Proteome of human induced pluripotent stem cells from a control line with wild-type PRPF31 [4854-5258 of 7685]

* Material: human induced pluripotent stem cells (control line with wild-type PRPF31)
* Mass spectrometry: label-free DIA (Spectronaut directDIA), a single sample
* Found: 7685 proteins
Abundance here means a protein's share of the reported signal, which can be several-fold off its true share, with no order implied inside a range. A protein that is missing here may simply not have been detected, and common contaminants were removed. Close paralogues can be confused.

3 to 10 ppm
* ABCB6, ATP-binding cassette sub-family B member 6
* ABCB8, Mitochondrial potassium channel ATP-binding subunit
* ABLIM1, Actin-binding LIM protein 1
* ACAD11, Acyl-CoA dehydrogenase family member 11
* ACSL1, Long-chain-fatty-acid--CoA ligase 1
* ACTN3, Alpha-actinin-3
* ADNP2, Activity-dependent neuroprotector homeobox protein 2
* AFF4, AF4/FMR2 family member 4
* AGMAT, Guanidino acid hydrolase, mitochondrial
* ALDH1A1, Aldehyde dehydrogenase 1A1
* ALKBH6, Probable RNA/DNA demethylase ALKBH6
* ALKBH7, Alpha-ketoglutarate-dependent dioxygenase alkB homolog 7, mitochondrial
* ANAPC10, Anaphase-promoting complex subunit 10
* ANAPC16, Anaphase-promoting complex subunit 16
* ANGEL2, Protein angel homolog 2
* ANKRD10, Ankyrin repeat domain-containing protein 10
* AP4S1, AP-4 complex subunit sigma-1
* APAF1, Apoptotic protease-activating factor 1
* APBB1, Amyloid beta precursor protein binding family B member 1
* APLF, Aprataxin and PNK-like factor
* APOL2, Apolipoprotein L2
* ARHGAP19, Rho GTPase-activating protein 19
* ARHGAP5, Rho GTPase-activating protein 5
* ARID4B, AT-rich interactive domain-containing protein 4B
* ARRB2, Beta-arrestin-2
* ARSB, Arylsulfatase B
* ARVCF, Splicing regulator ARVCF
* ATAD5, ATPase family AAA domain-containing protein 5
* ATAT1, Alpha-tubulin N-acetyltransferase 1
* B4GALT4, Beta-1,4-galactosyltransferase 4
* B4GALT7, Beta-1,4-galactosyltransferase 7
* BAZ1A, Bromodomain adjacent to zinc finger domain protein 1A
* BCL9, B-cell CLL/lymphoma 9 protein
* BCS1L, Mitochondrial chaperone BCS1
* BICD2, Protein bicaudal D homolog 2
* BIRC5, Baculoviral IAP repeat-containing protein 5
* BNIP2, BCL2/adenovirus E1B 19 kDa protein-interacting protein 2
* BORCS7, BLOC-1-related complex subunit 7
* BRAF, Serine/threonine-protein kinase B-raf
* BRAP, BRCA1-associated protein
* BRPF1, Peregrin
* BSDC1, BSD domain-containing protein 1
* C18orf21, UPF0711 protein C18orf21
* C19orf47, Uncharacterized protein C19orf47
* C1orf174, UPF0688 protein C1orf174
* C1orf198, Uncharacterized protein C1orf198
* CACNA2D2, Voltage-dependent calcium channel subunit alpha-2/delta-2
* CAMLG, Guided entry of tail-anchored proteins factor CAMLG
* CCDC71L, Coiled-coil domain-containing protein 71L
* CD58, Lymphocyte function-associated antigen 3
* CD74, HLA class II histocompatibility antigen gamma chain
* CDC26, Anaphase-promoting complex subunit CDC26
* CDH3, Cadherin-3
* CDS1, Phosphatidate cytidylyltransferase 1
* CENATAC, Centrosomal AT-AC splicing factor
* CENPM, Centromere protein M
* CEP192, Centrosomal protein of 192 kDa
* CEP41, Centrosomal protein of 41 kDa
* CEP72, Centrosomal protein of 72 kDa
* CERS1, Ceramide synthase 1
* CERS2, Ceramide synthase 2
* CIZ1, Cip1-interacting zinc finger protein
* CLSPN, Claspin
* CLU, Clusterin
* CMIP, C-Maf-inducing protein
* CNOT11, CCR4-NOT transcription complex subunit 11
* COG1, Conserved oligomeric Golgi complex subunit 1
* COL6A2, Collagen alpha-2(VI) chain
* COMMD4, COMM domain-containing protein 4
* COQ4, Ubiquinone biosynthesis protein COQ4 homolog, mitochondrial
* COQ9, Ubiquinone biosynthesis protein COQ9, mitochondrial
* COX15, Heme A synthase COX15
* CRLF3, Cytokine receptor-like factor 3
* CRTC1, CREB-regulated transcription coactivator 1
* CSNK1D, Casein kinase I isoform delta
* CTSL, Procathepsin L
* CTU1, Cytoplasmic tRNA 2-thiolation protein 1
* CUL7, Cullin-7
* CXXC1, CXXC-type zinc finger protein 1
* DAXX, Death domain-associated protein 6
* DCLK1, Serine/threonine-protein kinase DCLK1
* DCP2, m7GpppN-mRNA hydrolase
* DCTN6, Dynactin subunit 6
* DESI1, Desumoylating isopeptidase 1
* DIAPH2, Protein diaphanous homolog 2
* DIS3L2, DIS3-like exonuclease 2
* DMD, Dystrophin
* DNAJC15, DnaJ homolog subfamily C member 15
* DNMBP, Dynamin-binding protein
* DOCK2, Dedicator of cytokinesis protein 2
* DOCK6, Dedicator of cytokinesis protein 6
* DPEP3, Dipeptidase 3
* DPY19L3, Protein C-mannosyl-transferase DPY19L3
* DROSHA, Ribonuclease 3
* DSC2, Desmocollin-2
* DTNB, Dystrobrevin beta
* DTWD2, tRNA-uridine aminocarboxypropyltransferase 2
* DUS3L, tRNA-dihydrouridine(47) synthase [NAD(P)(+)]-like
* EAF1, ELL-associated factor 1
* EDIL3, EGF-like repeat and discoidin I-like domain-containing protein 3
* EDRF1, Erythroid differentiation-related factor 1
* EIF2AK3, Eukaryotic translation initiation factor 2-alpha kinase 3
* EIPR1, EARP and GARP complex-interacting protein 1
* ELP4, Elongator complex protein 4
* EMSY, BRCA2-interacting transcriptional repressor EMSY
* ENPP4, Bis(5'-adenosyl)-triphosphatase ENPP4
* EPB41L5, Band 4.1-like protein 5
* EPHX2, Bifunctional epoxide hydrolase 2
* ERCC3, General transcription and DNA repair factor IIH helicase/translocase subunit XPB
* ERVK3-1, Endogenous retrovirus group K3 member 1
* ESCO2, N-acetyltransferase ESCO2
* ESPL1, Separin
* ESS2, Splicing factor ESS-2 homolog
* ETHE1, Persulfide dioxygenase ETHE1, mitochondrial
* ETNK1, Ethanolamine kinase 1
* EXD2, Exonuclease 3'-5' domain-containing protein 2
* F8A1, 40-kDa huntingtin-associated protein
* FAM168A, Protein FAM168A
* FAM169A, Soluble lamin-associated protein of 75 kDa
* FAM83F, Protein FAM83F
* FAR2, Fatty acyl-CoA reductase 2
* FASTKD1, FAST kinase domain-containing protein 1, mitochondrial
* FASTKD3, FAST kinase domain-containing protein 3, mitochondrial
* FBXL15, F-box/LRR-repeat protein 15
* FIRRM, FIGNL1-interacting regulator of recombination and mitosis
* FIS1, Mitochondrial fission 1 protein
* FLNC, Filamin-C
* FMNL2, Formin-like protein 2
* FMNL3, Formin-like protein 3
* FN3KRP, Ketosamine-3-kinase
* FNDC3A, Fibronectin type-III domain-containing protein 3A
* FNTB, Protein farnesyltransferase subunit beta
* FREM2, FRAS1-related extracellular matrix protein 2
* GADD45GIP1, Large ribosomal subunit protein mL64
* GATM, Glycine amidinotransferase, mitochondrial
* GDE1, Glycerophosphodiester phosphodiesterase 1
* GEMIN7, Gem-associated protein 7
* GFM2, Ribosome-releasing factor 2, mitochondrial
* GGA1, ADP-ribosylation factor-binding protein GGA1
* GGT3P/GGT1, Putative glutathione hydrolase 3 proenzyme
* GHDC, GH3 domain-containing protein
* GLMP, Glycosylated lysosomal membrane protein
* GNA12, Guanine nucleotide-binding protein subunit alpha-12
* GNAI1, Guanine nucleotide-binding protein G(i) subunit alpha-1
* GOLGA4, Golgin subfamily A member 4
* GPAT4, Glycerol-3-phosphate acyltransferase 4
* GPBP1, Vasculin
* GPC1, Glypican-1
* GPC2, Glypican-2
* GTF2H4, General transcription factor IIH subunit 4
* GUF1, Translation factor GUF1, mitochondrial
* GXYLT1, Glucoside xylosyltransferase 1
* HAUS3, HAUS augmin-like complex subunit 3
* HEATR5A, HEAT repeat-containing protein 5A
* HERC5, E3 ISG15--protein ligase HERC5
* HNMT, Histamine N-methyltransferase
* HOOK2, Protein Hook homolog 2
* HPS3, BLOC-2 complex member HPS3
* HS2ST1, Heparan sulfate 2-O-sulfotransferase 1
* HSD17B11, Estradiol 17-beta-dehydrogenase 11
* IFT22, Intraflagellar transport protein 22 homolog
* IFT74, Intraflagellar transport protein 74 homolog
* IFT81, Intraflagellar transport protein 81 homolog
* IKBIP, Inhibitor of nuclear factor kappa-B kinase-interacting protein
* IKBKB, Inhibitor of nuclear factor kappa-B kinase subunit beta
* IKBKG, NF-kappa-B essential modulator
* ING4, Inhibitor of growth protein 4
* INO80C, INO80 complex subunit C
* INPP5B, Type II inositol 1,4,5-trisphosphate 5-phosphatase
* INTS2, Integrator complex subunit 2
* IQCB1, IQ calmodulin-binding motif-containing protein 1
* ITCH, E3 ubiquitin-protein ligase Itchy homolog
* JADE1, Protein Jade-1
* KATNB1, Katanin p80 WD40 repeat-containing subunit B1
* KCTD3, BTB/POZ domain-containing protein KCTD3
* KDM4A, Lysine-specific demethylase 4A
* KHDRBS3, KH domain-containing, RNA-binding, signal transduction-associated protein 3
* KIAA1191, Putative monooxygenase p33MONOX
* KIF18B, Kinesin-like protein KIF18B
* KLHDC4, Kelch domain-containing protein 4
* KLHL4, Kelch-like protein 4
* KMT2D, Histone-lysine N-methyltransferase 2D
* KRT7, Keratin, type II cytoskeletal 7
* KTI12, Protein KTI12 homolog
* KYAT1, Kynurenine--oxoglutarate transaminase 1
* L3MBTL2, Lethal(3)malignant brain tumor-like protein 2
* LAGE3, EKC/KEOPS complex subunit LAGE3
* LAMTOR5, Ragulator complex protein LAMTOR5
* LDLR, Low-density lipoprotein receptor
* LGALS3BP, Galectin-3-binding protein
* LHPP, Phospholysine phosphohistidine inorganic pyrophosphate phosphatase
* LMF2, Lipase maturation factor 2
* LMO4, LIM domain transcription factor LMO4
* LRATD2, Protein LRATD2
* LRCH2, Leucine-rich repeat and calponin homology domain-containing protein 2
* LRIG1, Leucine-rich repeats and immunoglobulin-like domains protein 1
* LRP8, Low-density lipoprotein receptor-related protein 8
* LRRC20, Leucine-rich repeat-containing protein 20
* LRRFIP2, Leucine-rich repeat flightless-interacting protein 2
* MACO1, Macoilin
* MACROD1, ADP-ribose glycohydrolase MACROD1
* MALT1, Mucosa-associated lymphoid tissue lymphoma translocation protein 1
* MANBA, Beta-mannosidase
* MAP3K4, Mitogen-activated protein kinase kinase kinase 4
* MAPK7, Mitogen-activated protein kinase 7
* MCAT, Malonyl-CoA-acyl carrier protein transacylase, mitochondrial
* MED8, Mediator of RNA polymerase II transcription subunit 8
* METTL15, 12S rRNA N(4)-cytidine methyltransferase METTL15
* METTL9, Protein-L-histidine N-pros-methyltransferase
* MGMT, Methylated-DNA--protein-cysteine methyltransferase
* MIB1, E3 ubiquitin-protein ligase MIB1
* MLKL, Mixed lineage kinase domain-like protein
* MMP15, Matrix metalloproteinase-15
* MRPS17, Small ribosomal subunit protein uS17m
* MRTFA, Myocardin-related transcription factor A
* MSANTD2, Myb/SANT-like DNA-binding domain-containing protein 2
* MT-ND5, NADH-ubiquinone oxidoreductase chain 5
* MTARC1, Mitochondrial amidoxime-reducing component 1
* MTCL2, Microtubule cross-linking factor 2
* MTHFS, 5-formyltetrahydrofolate cyclo-ligase
* MTMR6, Phosphatidylinositol-3,5-bisphosphate 3-phosphatase MTMR6
* MTO1, 5-taurinomethyluridine-[tRNA] synthase subunit MTO1, mitochondrial
* MYO19, Unconventional myosin-XIX
* NAA38, N-alpha-acetyltransferase 38, NatC auxiliary subunit
* NADK, NAD kinase
* NADK2, NAD kinase 2, mitochondrial
* NBEA, Neurobeachin
* NBEAL2, Neurobeachin-like protein 2
* NDE1, Nuclear distribution protein nudE homolog 1
* NDEL1, Nuclear distribution protein nudE-like 1
* NDFIP1, NEDD4 family-interacting protein 1
* NDUFAB1, Acyl carrier protein, mitochondrial
* NEDD1, Protein NEDD1
* NFATC2IP, NFATC2-interacting protein
* NHSL3, NHS-like protein 3
* NIPSNAP3A, Protein NipSnap homolog 3A
* NMRAL1, NmrA-like family domain-containing protein 1
* NOTCH1, Neurogenic locus notch homolog protein 1
* NR2F6, Nuclear receptor subfamily 2 group F member 6
* NSD1, Histone-lysine N-methyltransferase, H3 lysine-36 specific
* NSD2, Histone-lysine N-methyltransferase NSD2
* NUDT15, Nucleotide triphosphate diphosphatase NUDT15
* NUFIP1, FMR1-interacting protein NUFIP1
* NUMBL, Numb-like protein
* NUS1, Dehydrodolichyl diphosphate synthase complex subunit NUS1
* OIP5, Protein Mis18-beta
* OPTN, Optineurin
* ORC1, Origin recognition complex subunit 1
* OSBPL2, Oxysterol-binding protein-related protein 2
* P3H3, Prolyl 3-hydroxylase 3
* PAFAH2, Platelet-activating factor acetylhydrolase 2, cytoplasmic
* PALLD, Palladin
* PAN3, PAN2-PAN3 deadenylation complex subunit PAN3
* PANK1, Pantothenate kinase 1
* PAPOLG, Poly(A) polymerase gamma
* PARP4, Protein mono-ADP-ribosyltransferase PARP4
* PBK, Lymphokine-activated killer T-cell-originated protein kinase
* PCYOX1L, Prenylcysteine oxidase 1-like
* PDK1, [Pyruvate dehydrogenase (acetyl-transferring)] kinase isozyme 1, mitochondrial
* PDSS2, All trans-polyprenyl-diphosphate synthase PDSS2
* PECR, Peroxisomal trans-2-enoyl-CoA reductase
* PEX5, Peroxisomal targeting signal 1 receptor
* PHF8, Histone lysine demethylase PHF8
* PHKB, Phosphorylase b kinase regulatory subunit beta
* PHLPP1, PH domain leucine-rich repeat-containing protein phosphatase 1
* PHRF1, PHD and RING finger domain-containing protein 1
* PIAS4, E3 SUMO-protein ligase PIAS4
* PICK1, PRKCA-binding protein
* PIK3R2, Phosphatidylinositol 3-kinase regulatory subunit beta
* PIM2, Serine/threonine-protein kinase pim-2
* PIP4K2A, Phosphatidylinositol 5-phosphate 4-kinase type-2 alpha
* PIP5K1C, Phosphatidylinositol 4-phosphate 5-kinase type-1 gamma
* PIPSL, Putative PIP5K1A and PSMD4-like protein
* PKD2, Polycystin-2
* PKP3, Plakophilin-3
* PLXNB1, Plexin-B1
* POLE4, DNA polymerase epsilon subunit 4
* POLG, DNA polymerase subunit gamma-1
* POMK, Protein O-mannose kinase
* POP7, Ribonuclease P protein subunit p20
* PPFIA3, Liprin-alpha-3
* PPHLN1, Periphilin-1
* PPP6R2, Serine/threonine-protein phosphatase 6 regulatory subunit 2
* PRKAA2, 5'-AMP-activated protein kinase catalytic subunit alpha-2
* PROSER2, Proline and serine-rich protein 2
* PRR12, Proline-rich protein 12
* PTAR1, Protein prenyltransferase alpha subunit repeat-containing protein 1
* PTDSS1, Phosphatidylserine synthase 1
* PTPRS, Receptor-type tyrosine-protein phosphatase S
* PURB, Transcriptional regulator protein Pur-beta
* PUS7L, Pseudouridylate synthase PUS7L
* PVR, Poliovirus receptor
* PXMP2, Peroxisomal membrane protein 2
* QSOX1, Sulfhydryl oxidase 1
* RAB17, Ras-related protein Rab-17
* RAB22A, Ras-related protein Rab-22A
* RABGEF1, Rab5 GDP/GTP exchange factor
* RAD54L2, Helicase ARIP4
* RADX, RPA-related protein RADX
* RANBP10, Ran-binding protein 10
* RANGRF, Ran guanine nucleotide release factor
* RAP2A, Ras-related protein Rap-2a
* RAPGEF6, Rap guanine nucleotide exchange factor 6
* RBM23, Probable RNA-binding protein 23
* RBM41, RNA-binding protein 41
* RGPD5, RANBP2-like and GRIP domain-containing protein 5/6
* RHOB, Rho-related GTP-binding protein RhoB
* RIOK3, Serine/threonine-protein kinase RIO3
* RIPK1, Receptor-interacting serine/threonine-protein kinase 1
* RMI2, RecQ-mediated genome instability protein 2
* RMND5A, E3 ubiquitin-protein transferase RMND5A
* RNF34, E3 ubiquitin-protein ligase RNF34
* ROBO1, Roundabout homolog 1
* RPS6KB1, Ribosomal protein S6 kinase beta-1
* RPS6KB2, Ribosomal protein S6 kinase beta-2
* RRAGC, Ras-related GTP-binding protein C
* RSBN1L, Lysine-specific demethylase RSBN1L
* RSRC1, Serine/Arginine-related protein 53
* RTL8A, Retrotransposon Gag-like protein 8A
* RTN2, Reticulon-2
* RUNDC1, RUN domain-containing protein 1
* RXRB, Retinoic acid receptor RXR-beta
* SAPCD2, Suppressor APC domain-containing protein 2
* SASH1, SAM and SH3 domain-containing protein 1
* SCAP, Sterol regulatory element-binding protein cleavage-activating protein
* SCFD2, Sec1 family domain-containing protein 2
* SCO2, Protein SCO2 homolog, mitochondrial
* SDC2, Syndecan-2
* SDE2, Splicing regulator SDE2
* SDHD, Succinate dehydrogenase [ubiquinone] cytochrome b small subunit, mitochondrial
* SELENOW, Selenoprotein W
* SERINC1, Serine incorporator 1
* SESTD1, SEC14 domain and spectrin repeat-containing protein 1
* SFXN2, Sideroflexin-2
* SGTB, Small glutamine-rich tetratricopeptide repeat-containing protein beta
* SH3BP4, SH3 domain-binding protein 4
* SH3D19, SH3 domain-containing protein 19
* SH3KBP1, SH3 domain-containing kinase-binding protein 1
* SHANK2, SH3 and multiple ankyrin repeat domains protein 2
* SHTN1, Shootin-1
* SIRT3, NAD-dependent protein deacetylase sirtuin-3, mitochondrial
* SIRT6, NAD-dependent protein deacylase sirtuin-6
* SIX5, Homeobox protein SIX5
* SKA2, Spindle and kinetochore-associated protein 2
* SLC17A5, Sialin
* SLC25A17, Peroxisomal membrane protein PMP34
* SLC27A2, Long-chain fatty acid transport protein 2
* SLC33A1, Acetyl-coenzyme A transporter 1
* SLC38A9, Neutral amino acid transporter 9
* SLC41A3, Solute carrier family 41 member 3
* SLC7A6OS, Probable RNA polymerase II nuclear localization protein SLC7A6OS
* SLU7, Pre-mRNA-splicing factor SLU7
* SMAP2, Stromal membrane-associated protein 2
* SMC6, Structural maintenance of chromosomes protein 6
* SMIM12, Small integral membrane protein 12
* SPPL2B, Signal peptide peptidase-like 2B
* SPR, Sepiapterin reductase
* STAG1, Cohesin subunit SA-1
* STARD7, StAR-related lipid transfer protein 7, mitochondrial
* STAT5B, Signal transducer and activator of transcription 5B
* TAB2, TGF-beta-activated kinase 1 and MAP3K7-binding protein 2
* TAF1, Transcription initiation factor TFIID subunit 1
* TAF4, Transcription initiation factor TFIID subunit 4
* TAF6L, TAF6-like RNA polymerase II p300/CBP-associated factor-associated factor 65 kDa subunit 6L
* TGOLN2, Trans-Golgi network integral membrane protein 2
* TM2D3, TM2 domain-containing protein 3
* TMED8, Protein TMED8
* TMEM9, Proton-transporting V-type ATPase complex assembly regulator TMEM9
* TOP3A, DNA topoisomerase 3-alpha
* TRIO, Triple functional domain protein
* TRUB2, Pseudouridylate synthase TRUB2, mitochondrial
* TSC22D1, TSC22 domain family protein 1
* TSC22D2, TSC22 domain family protein 2
* TSPYL2, Testis-specific Y-encoded-like protein 2
* TTC5, Tetratricopeptide repeat protein 5
* TUT7, Terminal uridylyltransferase 7
* UBE2L6, Ubiquitin/ISG15-conjugating enzyme E2 L6
* UBP1, Upstream-binding protein 1
* UGCG, Ceramide glucosyltransferase
* UHRF2, E3 ubiquitin-protein ligase UHRF2
* USF1, Upstream stimulatory factor 1
* USP34, Ubiquitin carboxyl-terminal hydrolase 34
* USP46, Ubiquitin carboxyl-terminal hydrolase 46
* UXS1, UDP-glucuronic acid decarboxylase 1
* VARS2, Valine--tRNA ligase, mitochondrial
* VMA21, Vacuolar ATPase assembly integral membrane protein VMA21
* VPS37A, Vacuolar protein sorting-associated protein 37A
* VPS37C, Vacuolar protein sorting-associated protein 37C
* VPS41, Vacuolar protein sorting-associated protein 41 homolog
* VPS52, Vacuolar protein sorting-associated protein 52 homolog
* VRK2, Serine/threonine-protein kinase VRK2
* VWA5A, von Willebrand factor A domain-containing protein 5A
* WDR35, WD repeat-containing protein 35
* WDR45, WD repeat domain phosphoinositide-interacting protein 4
* WDR59, GATOR2 complex protein WDR59
* WWP2, NEDD4-like E3 ubiquitin-protein ligase WWP2
* XPR1, Solute carrier family 53 member 1
* XRN1, 5'-3' exoribonuclease 1
* XXYLT1, Xyloside xylosyltransferase 1
* YEATS2, YEATS domain-containing protein 2
* ZBTB10, Zinc finger and BTB domain-containing protein 10
* ZFC3H1, Zinc finger C3H1 domain-containing protein
* ZNF627, Zinc finger protein 627
* ZNF629, Zinc finger protein 629
* ZNF668, Zinc finger protein 668